Protein changes as mouse Hoxb8 progenitors differentiate into neutrophils over 4 days (control cells) (rows 1–225 of 2255)

Hoxb8 cells are mouse myeloid progenitors that proliferate while a Hoxb8 transgene is active. Once it is switched off, they mature into neutrophils. Here control cells after four days of differentiation are compared with the same cells at day 0, using whole-cell label-free proteomics.

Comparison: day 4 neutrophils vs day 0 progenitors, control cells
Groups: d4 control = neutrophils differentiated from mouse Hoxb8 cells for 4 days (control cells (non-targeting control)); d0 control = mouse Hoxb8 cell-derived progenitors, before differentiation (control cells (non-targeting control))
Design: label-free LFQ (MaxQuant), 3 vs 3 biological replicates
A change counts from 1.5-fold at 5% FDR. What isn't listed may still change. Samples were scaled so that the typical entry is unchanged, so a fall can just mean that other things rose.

Of 3864 proteins tested, 1205 were higher and 1050 lower in “d4 control” than in “d0 control”.

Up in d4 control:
Cystatin domain containing 5 (Cstdc5) [Q497J0]: 4900×, 3/3 agree; Stefin-3 (Stfa3) [P35173]: 3300×, 3/3 agree; Cystatin domain containing 4 (Cstdc4) [B2RV77]: 3000×, 3/3 agree; Sucrase-isomaltase, intestinal (Mgam) [A0A571BF69]: 1400×, 3/3 agree; Protein S100-A9 (S100a9) [P31725]: 1300×, 3/3 agree; Complement C3 (C3) [P01027]: 1000×, 3/3 agree; Chitinase-like protein 3 (Chil3) [O35744]: 960×, 3/3 agree; Lysozyme C-2 (Lyz2) [P08905]: 910×, 3/3 agree; Protein-arginine deiminase type-4 (Padi4) [Q9Z183]: 680×, 3/3 agree; Macrophage-expressed gene 1 protein (Mpeg1) [A1L314]: 510×, 3/3 agree; Chitinase-3-like protein 1 (Chi3l1) [Q61362]: 480×, 3/3 agree; Stefin-2 (Stfa2) [P35174]: 470×, 3/3 agree; Nesprin-1 (Syne1) [A0A1L1STC6]: 460×, 3/3 agree; Glycogen debranching enzyme (Agl) [F8VPN4]: 230×, 3/3 agree; Integrin alpha-M (Itgam) [P05555]: 180×, 3/3 agree; Protein S100-A8 (S100a8) [P27005]: 140×, 3/3 agree.
Lymphocyte-specific protein 1 (Lsp1) [P19973]: 110×, 3/3 agree; Mast cell-expressed membrane protein 1 (Mcemp1) [Q9D8U6]: 100×, 3/3 agree; Peptidoglycan recognition protein 1 (Pglyrp1) [O88593]: 91×, 3/3 agree; Protein S100-A6 (S100a6) [P14069]: 86×, 3/3 agree; Protein Niban 1 (Niban1) [Q3UW53]: 72×, 3/3 agree; Golgi-associated plant pathogenesis-related protein 1 (Glipr2) [Q9CYL5]: 68×, 3/3 agree; Long-chain fatty acid transport protein 4 (Slc27a4) [Q91VE0]: 66×, 3/3 agree; Thrombospondin-1 (Thbs1) [P35441]: 66×, 3/3 agree; Flavin reductase (NADPH) (Blvrb) [Q923D2]: 64×, 3/3 agree; 11-beta-hydroxysteroid dehydrogenase 1 (Hsd11b1) [P50172]: 60×, 3/3 agree; Sortilin-related receptor (Sorl1) [O88307]: 55×, 3/3 agree; Histone H2A type 2-A (Hist2h2aa1/H2ac20) [Q6GSS7]: 38×, 3/3 agree; Integrin beta-2 (Itgb2) [P11835]: 37×, 3/3 agree; Arachidonate 5-lipoxygenase-activating protein (Alox5ap) [P30355]: 36×, 3/3 agree; Flotillin-2 (Flot2) [Q60634]: 35×, 3/3 agree; Annexin A1 (Anxa1) [P10107]: 35×, 3/3 agree.
Lipopolysaccharide-binding protein (Lbp) [Q61805]: 34×, 3/3 agree; Diacylglycerol O-acyltransferase 1 (Dgat1) [Q9Z2A7]: 32×, 3/3 agree; Glutaredoxin-1 (Glrx) [Q9QUH0]: 31×, 3/3 agree; Xanthine dehydrogenase/oxidase (Xdh) [Q00519]: 30×, 3/3 agree; Adhesion G protein-coupled receptor E5 (Adgre5) [Q9Z0M6]: 29×, 3/3 agree; Sp140 nuclear body protein (Sp140) [Q6NSQ5]: 29×, 3/3 agree; Gasdermin-E (Gsdme) [Q9Z2D3]: 28×, 3/3 agree; Transcobalamin-2 (Tcn2) [O88968]: 27×, 3/3 agree; Ras-related protein Rab-3D (Rab3d) [P35276]: 26×, 3/3 agree; Cell surface hyaluronidase (Cemip2) [Q5FWI3]: 24×, 3/3 agree; Gelsolin (Gsn) [P13020]: 23×, 3/3 agree; Src kinase-associated phosphoprotein 2 (Skap2) [Q3UND0]: 22×, 3/3 agree; Guanine deaminase (Gda) [Q9R111]: 20×, 3/3 agree; Cytoskeleton-associated protein 4 (Ckap4) [Q8BMK4]: 20×, 3/3 agree; Phospholipid-transporting ATPase IA (Atp8a1) [P70704]: 20×, 3/3 agree; Dedicator of cytokinesis protein 5 (Dock5) [B2RY04]: 19×, 3/3 agree.
Pre-B-cell leukemia transcription factor-interacting protein 1 (Pbxip1) [Q3TVI8]: 19×, 3/3 agree; Glucose-6-phosphate 1-dehydrogenase X (G6pdx) [Q00612]: 19×, 3/3 agree; Napsin-A (Napsa) [O09043]: 18×, 3/3 agree; Beta-hexosaminidase subunit beta (Hexb) [P20060]: 18×, 3/3 agree; Carbohydrate sulfotransferase 12 (Chst12) [Q99LL3]: 18×, 3/3 agree; Serine/threonine-protein kinase 17B (Stk17b) [Q8BG48]: 18×, 3/3 agree; Anoctamin-10 (Ano10) [Q8BH79]: 17×, 3/3 agree; Destrin (Dstn) [Q9R0P5]: 17×, 3/3 agree.

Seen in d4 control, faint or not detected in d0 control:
Stefin-1 (Stfa1) [P35175]: 3/3 replicates; Neutrophilic granule protein (Ngp) [O08692]: 3/3 replicates; 2010005H15Rik protein (Csta2) [Q9D8D6]: 3/3 replicates; Olfactomedin-4 (Olfm4) [Q3UZZ4]: 3/3 replicates; CD177 antigen (Cd177) [Q8R2S8]: 3/3 replicates; Matrix metalloproteinase-9 (Mmp9) [P41245]: 3/3 replicates; Cathelicidin antimicrobial peptide (Camp) [P51437]: 3/3 replicates; Protein S100-A11 (S100a11) [P50543]: 3/3 replicates; Cystatin A family member 3 (Csta3) [Q6IE28]: 3/3 replicates; Formyl peptide receptor 2 (Fpr2) [O88536]: 3/3 replicates; Interleukin-36 gamma (Il36g) [Q8R460]: 3/3 replicates; Resistin-like gamma (Retnlg) [Q8K426]: 3/3 replicates; Integrin beta-2-like protein (Itgb2l) [Q3UV74]: 3/3 replicates; Cytochrome b-245 light chain (Cyba) [Q61462]: 3/3 replicates; Microsomal glutathione S-transferase 1 (Mgst1) [Q91VS7]: 3/3 replicates; C5a anaphylatoxin chemotactic receptor 1 (C5ar1) [P30993]: 3/3 replicates; C-C chemokine receptor type 1 (Ccr1) [P51675]: 3/3 replicates; fMet-Leu-Phe receptor (Fpr1) [P33766]: 3/3 replicates; Guanine nucleotide-binding protein G(I)/G(S)/G(O) subunit gamma-5 (Gng5) [Q80SZ7]: 3/3 replicates; Sialic acid-binding Ig-like lectin 12 (Siglec12) [Q91Y57]: 3/3 replicates; Leucine-rich HEV glycoprotein (Lrg1) [Q91XL1]: 3/3 replicates; Cystatin domain containing 6 (Cstdc6) [L7N257]: 3/3 replicates; Metabotropic glutamate receptor 1 (Grm1) [P97772]: 3/3 replicates; C-X-C chemokine receptor type 2 (Cxcr2) [P35343]: 3/3 replicates; Ankyrin repeat domain-containing protein 22 (Ankrd22) [Q9D3J5]: 3/3 replicates; G-protein coupled receptor 84 (Gpr84) [Q8CIM5]: 3/3 replicates; Tyrosine-protein kinase Fgr (Fgr) [P14234]: 3/3 replicates; Paired immunoglobulin-like type 2 receptor beta-2 (Pilrb2) [Q2YFS1]: 3/3 replicates; Killer cell lectin-like receptor, subfamily A, member 17 (Klra17) [Q9JMA4]: 3/3 replicates.
Protein phosphatase 1 regulatory subunit (Ppp1r3d) [A2AJW4]: 3/3 replicates; 1-acylglycerol-3-phosphate O-acyltransferase ABHD5 (Abhd5) [Q9DBL9]: 3/3 replicates; Leukotriene B4 receptor 1 (Ltb4r) [O88855]: 3/3 replicates; Protein-L-histidine N-pros-methyltransferase (Mettl9) [Q9EPL4]: 3/3 replicates; Transmembrane and coiled-coil domains protein 1 (Tmcc1) [Q69ZZ6]: 3/3 replicates; Refilin-B (Rflnb) [Q5SVD0]: 3/3 replicates; CMRF35-like molecule 1 (Cd300lf) [Q6SJQ7]: 3/3 replicates; Paired immunoglobulin-like receptor B (Pirb) [P97484]: 3/3 replicates; Triggering receptor expressed on myeloid cells 3 (Trem3) [Q9JKE1]: 3/3 replicates; Toll-like receptor 13 (Tlr13) [Q6R5N8]: 3/3 replicates; Leukocyte immunoglobulin-like receptor subfamily B member 4A (Lilrb4a) [Q64281]: 3/3 replicates; Heme oxygenase 1 (Hmox1) [P14901]: 3/3 replicates; Mechanosensitive cation channel TMEM63A (Tmem63a) [Q91YT8]: 3/3 replicates; Disintegrin and metalloproteinase domain-containing protein 8 (Adam8) [Q05910]: 3/3 replicates; Inositol polyphosphate-4-phosphatase type I A (Inpp4a) [Q9EPW0]: 3/3 replicates; Retinol dehydrogenase 12 (Rdh12) [Q8BYK4]: 3/3 replicates; 2-acylglycerol O-acyltransferase 2 (Mogat2) [Q80W94]: 3/3 replicates; Trimeric intracellular cation channel type B (Tmem38b) [Q9DAV9]: 3/3 replicates; Low affinity immunoglobulin gamma Fc region receptor III-A (Fcgr4) [A0A0B4J1G0]: 3/3 replicates; Acyloxyacyl hydrolase (Aoah) [O35298]: 3/3 replicates; Interactor protein for cytohesin exchange factors 1 (Ipcef1) [Q5DU31]: 3/3 replicates; Rap1 GTPase-activating protein 2 (Rap1gap2) [Q5SVL6]: 3/3 replicates; Cell surface glycoprotein CD200 receptor 1 (Cd200r1) [Q9ES57]: 3/3 replicates; C-type lectin domain family 4 member A (Clec4a) [Q9QZ15]: 3/3 replicates; Molybdenum cofactor sulfurase (Mocos) [Q14CH1]: 3/3 replicates; Septin-5 (Septin5) [Q9Z2Q6]: 3/3 replicates; Interleukin-1 receptor antagonist protein (Il1rn) [P25085]: 3/3 replicates; Glucosaminyl (N-acetyl) transferase 2 (I blood group) (Gcnt2) [Q9D2A8]: 3/3 replicates.

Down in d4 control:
Importin subunit alpha-1 (Kpna2) [P52293]: 100×, 3/3 agree; Nucleolar and coiled-body phosphoprotein 1 (Nolc1) [E9Q5C9]: 39×, 3/3 agree; Amidophosphoribosyltransferase (Ppat) [Q8CIH9]: 38×, 3/3 agree; Inosine-5'-monophosphate dehydrogenase 1 (Impdh1) [P50096]: 36×, 2/2 agree; Clustered mitochondria protein homolog (Cluh) [Q5SW19]: 32×, 2/2 agree; Catenin delta-1 (Ctnnd1) [P30999]: 32×, 2/2 agree; Probable ATP-dependent RNA helicase DDX27 (Ddx27) [Q921N6]: 30×, 3/3 agree; Bystin (Bysl) [O54825]: 27×, 3/3 agree; Protein misato homolog 1 (Msto1) [Q2YDW2]: 24×, 3/3 agree; WD repeat and HMG-box DNA-binding protein 1 (Wdhd1) [P59328]: 22×, 3/3 agree; Ubiquitin-associated protein 2 (Ubap2) [Q91VX2]: 20×, 3/3 agree; Pseudouridylate synthase 7 homolog (Pus7) [Q91VU7]: 20×, 3/3 agree; Nucleolar protein 14 (Nop14) [Q8R3N1]: 19×, 2/2 agree; Ribonucleoside-diphosphate reductase subunit M2 (Rrm2) [P11157]: 18×, 2/2 agree; Probable rRNA-processing protein EBP2 (Ebna1bp2) [Q9D903]: 18×, 3/3 agree; WD repeat-containing protein 43 (Wdr43) [Q6ZQL4]: 18×, 3/3 agree; RNA polymerase II-associated protein 3 (Rpap3) [Q9D706]: 17×, 2/2 agree; Cell growth-regulating nucleolar protein (Lyar) [Q08288]: 17×, 3/3 agree; CCHC-type zinc finger nucleic acid binding protein (Cnbp) [P53996]: 17×, 2/2 agree; Small subunit processome component 20 homolog (Utp20) [Q5XG71]: 17×, 3/3 agree; Nucleolar complex protein 4 homolog (Noc4l) [Q8BHY2]: 16×, 2/2 agree; Gem-associated protein 5 (Gemin5) [Q8BX17]: 15×, 3/3 agree; Uridine-cytidine kinase 2 (Uck2) [Q99PM9]: 15×, 3/3 agree; Nucleolar protein 6 (Nol6) [Q8R5K4]: 14×, 2/2 agree; mRNA turnover protein 4 homolog (Mrto4) [Q9D0I8]: 14×, 3/3 agree; 28S rRNA (cytosine-C(5))-methyltransferase (Nop2) [Q922K7]: 14×, 3/3 agree; Nucleoplasmin-3 (Npm3) [Q9CPP0]: 14×, 2/2 agree; Mast/stem cell growth factor receptor Kit (Kit) [P05532]: 14×, 2/2 agree.
Probable ATP-dependent RNA helicase DDX56 (Ddx56) [Q9D0R4]: 13×, 3/3 agree; Spermatid perinuclear RNA-binding protein (Strbp) [Q91WM1]: 13×, 2/2 agree; Telomere-associated protein RIF1 (Rif1) [Q6PR54]: 12×, 3/3 agree; pre-rRNA 2'-O-ribose RNA methyltransferase FTSJ3 (Ftsj3) [Q9DBE9]: 12×, 3/3 agree; E3 ubiquitin-protein ligase UHRF1 (Uhrf1) [Q8VDF2]: 12×, 3/3 agree; Small ribosomal subunit protein uS14 (Rps29) [P62274]: 12×, 3/3 agree; Far upstream element (FUSE) binding protein 3 (Fubp3) [A2AJ72]: 12×, 3/3 agree; CCAAT/enhancer-binding protein zeta (Cebpz) [P53569]: 11×, 3/3 agree; Transducin beta-like protein 3 (Tbl3) [Q8C4J7]: 11×, 3/3 agree; Activity-dependent neuroprotector homeobox protein (Adnp) [Q9Z103]: 11×, 3/3 agree; Programmed cell death protein 4 (Pdcd4) [Q61823]: 11×, 3/3 agree; Metastasis-associated protein MTA1 (Mta1) [Q8K4B0]: 10×, 3/3 agree; Nuclear pore complex protein Nup50 (Nup50) [Q9JIH2]: 10×, 3/3 agree; Ribosomal L1 domain-containing protein 1 (Rsl1d1) [Q8BVY0]: 9.5×, 3/3 agree; Treacle protein (Tcof1) [O08784]: 9.2×, 3/3 agree; Hydroxymethylglutaryl-CoA synthase, cytoplasmic (Hmgcs1) [Q8JZK9]: 9×, 3/3 agree; E3 ubiquitin-protein ligase CHIP (Stub1) [Q9WUD1]: 8.4×, 3/3 agree; WD repeat-containing protein 75 (Wdr75) [Q3U821]: 8.4×, 3/3 agree; Protein timeless homolog (Timeless) [Q9R1X4]: 8.2×, 3/3 agree; U3 small nucleolar RNA-associated protein 15 homolog (Utp15) [Q8C7V3]: 8.2×, 3/3 agree; WD repeat domain 36 (Wdr36) [Q3TAQ9]: 8×, 3/3 agree; TP53-binding protein 1 (Tp53bp1) [P70399]: 7.9×, 3/3 agree; La-related protein 4 (Larp4) [Q8BWW4]: 7.9×, 3/3 agree; Guanine nucleotide-binding protein-like 3 (Gnl3) [Q8CI11]: 7.5×, 3/3 agree; OTU domain-containing protein 4 (Otud4) [B2RRE7]: 7.5×, 3/3 agree; HEAT repeat-containing protein 3 (Heatr3) [Q8BQM4]: 7.5×, 3/3 agree; Chromatin assembly factor 1 subunit A (Chaf1a) [Q9QWF0]: 7.4×, 3/3 agree; DNA-directed RNA polymerases I and III subunit RPAC1 (Polr1c) [P52432]: 7.4×, 3/3 agree.

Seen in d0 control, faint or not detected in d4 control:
Ubiquitin-like FUBI-ribosomal protein eS30 fusion protein (Fau) [P62862]: 3/3 replicates; Platelet-derived growth factor receptor beta (Pdgfrb) [P05622]: 3/3 replicates; DNA repair protein RAD51 homolog 1 (Rad51) [Q08297]: 3/3 replicates; Y-box-binding protein 3 (Ybx3) [Q9JKB3]: 3/3 replicates; Protein CBFA2T3 (Cbfa2t3) [O54972]: 3/3 replicates; Zinc transporter ZIP10 (Slc39a10) [Q6P5F6]: 3/3 replicates; Transmembrane protein 176B (Tmem176b) [Q9R1Q6]: 3/3 replicates; Protein phosphatase 1 regulatory subunit 14C (Ppp1r14c) [Q8R4S0]: 3/3 replicates; Ribosome biogenesis regulatory protein homolog (Rrs1) [Q9CYH6]: 3/3 replicates.
Acireductone dioxygenase (Adi1) [Q99JT9]: 3/3 replicates; Vesicle-associated membrane protein 5 (Vamp5) [Q9Z2P8]: 3/3 replicates; U3 small nucleolar ribonucleoprotein protein IMP4 (Imp4) [Q8VHZ7]: 3/3 replicates; Zinc finger MYM-type protein 2 (Zmym2) [Q9CU65]: 3/3 replicates; Drebrin (Dbn1) [Q9QXS6]: 3/3 replicates; Mitochondrial intermembrane space import and assembly protein 40 (Chchd4) [Q8VEA4]: 3/3 replicates; MKI67 FHA domain-interacting nucleolar phosphoprotein (Nifk) [Q91VE6]: 3/3 replicates; Calcium-binding and coiled-coil domain-containing protein 1 (Calcoco1) [Q8CGU1]: 3/3 replicates; DNA-dependent protein kinase catalytic subunit (Prkdc) [P97313]: 3/3 replicates.
Cell division cycle-associated protein 2 (Cdca2) [Q14B71]: 3/3 replicates; DNA-directed RNA polymerases I, II, and III subunit RPABC5 (Polr2l) [P62876]: 3/3 replicates; DNA-directed RNA polymerase I subunit RPA49 (Polr1e) [Q8K202]: 3/3 replicates; Protein ZNRD2 (Znrd2) [P56873]: 3/3 replicates; Glycine cleavage system H protein, mitochondrial (Gcsh) [Q91WK5]: 3/3 replicates; 60S ribosome subunit biogenesis protein NIP7 homolog (Nip7) [Q9CXK8]: 3/3 replicates; Something about silencing protein 10 (Utp3) [Q9JI13]: 3/3 replicates; ATPase PAAT (Paat) [Q9D2Q3]: 3/3 replicates; Protein FAM136A (Fam136a) [Q9CR98]: 3/3 replicates.
Protein LSM14 homolog B (Lsm14b) [Q8CGC4]: 3/3 replicates; Ribosome biogenesis protein NOP53 (Nop53) [Q8BK35]: 3/3 replicates; DNA-directed RNA polymerase I subunit RPA2 (Polr1b) [P70700]: 3/3 replicates; Nucleolar protein 16 (Nop16) [Q9CPT5]: 3/3 replicates; RRP15-like protein (Rrp15) [Q9CYX7]: 3/3 replicates; WD repeat-containing protein 46 (Wdr46) [Q9Z0H1]: 3/3 replicates; DDB1- and CUL4-associated factor 13 (Dcaf13) [Q6PAC3]: 3/3 replicates; Mortality factor 4-like protein 2 (Morf4l2) [Q9R0Q4]: 3/3 replicates; U3 small nucleolar RNA-associated protein 4 homolog (Utp4) [Q8R2N2]: 3/3 replicates.
Cyclin-dependent kinase inhibitor 2A (Cdkn2a) [P51480]: 3/3 replicates; Ras-specific guanine nucleotide-releasing factor RalGPS2 (Ralgps2) [Q9ERD6]: 3/3 replicates; Adhesion G protein-coupled receptor L4 (Adgrl4) [Q923X1]: 3/3 replicates; DNA-directed RNA polymerases I and III subunit RPAC2 (Polr1d) [P97304]: 3/3 replicates; Cell division cycle-associated protein 7 (Cdca7) [Q9D0M2]: 3/3 replicates; RNA-binding protein NOB1 (Nob1) [Q8BW10]: 3/3 replicates; PCNA-associated factor (Pclaf) [Q9CQX4]: 3/3 replicates; NADH dehydrogenase [ubiquinone] 1 alpha subcomplex subunit 3 (Ndufa3) [Q9CQ91]: 3/3 replicates; U3 small nucleolar RNA-associated protein NOL7 (Nol7) [Q9D7Z3]: 3/3 replicates.
Cyclin-dependent kinases regulatory subunit 1 (Cks1b) [P61025]: 3/3 replicates; Deubiquitinase OTUD6B (Otud6b) [Q8K2H2]: 3/3 replicates; DnaJ homolog subfamily C member 24 (Dnajc24) [Q91ZF0]: 3/3 replicates; Translational activator of cytochrome c oxidase 1 (Taco1) [Q8K0Z7]: 3/3 replicates; Protein Abitram (Abitram) [Q80ZQ9]: 3/3 replicates; Eukaryotic translation initiation factor 4E-binding protein 2 (Eif4ebp2) [P70445]: 3/3 replicates; Rab9 effector protein with kelch motifs (Rabepk) [Q8VCH5]: 3/3 replicates; Ubiquitin-like protein 7 (Ubl7) [Q91W67]: 3/3 replicates; Oxysterol-binding protein-related protein 5 (Osbpl5) [Q9ER64]: 3/3 replicates.
Protein arginine N-methyltransferase 3 (Prmt3) [Q922H1]: 3/3 replicates; Adhesion G-protein coupled receptor G1 (Adgrg1) [Q8K209]: 3/3 replicates.

Proteins that rise are largely neutrophil granule contents and effectors: stefins and cystatin-domain proteins, lysozyme, S100A8/A9, PADI4 and complement C3. Cathelicidin, olfactomedin-4, CD177 and MMP9 are detected only at day 4. Proteins that fall are dominated by ribosome biogenesis and nucleolar factors, nucleotide synthesis enzymes such as PPAT, IMPDH1 and RRM2, and the stem cell factor receptor Kit, as cells stop dividing and leave the progenitor state.